csde1 (Cold shock domain-containing protein E1) in Danio rerio [E9QFH8]

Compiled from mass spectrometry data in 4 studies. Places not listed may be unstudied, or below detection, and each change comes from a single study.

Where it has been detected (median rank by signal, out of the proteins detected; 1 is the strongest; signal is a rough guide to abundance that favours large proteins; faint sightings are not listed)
  embryo  #1300 of 5700 (2 studies, 1200 to 1300)
  larval trunk  #2100 of 5700 (1 study)
  PAC2 cells  #4400 of 6400 (1 study)

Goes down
  zebrafish PAC2 embryonic cell line cultured cells | day 28 (late stationary phase) vs day 4 (early exponential phase) | 1.6x (n=3)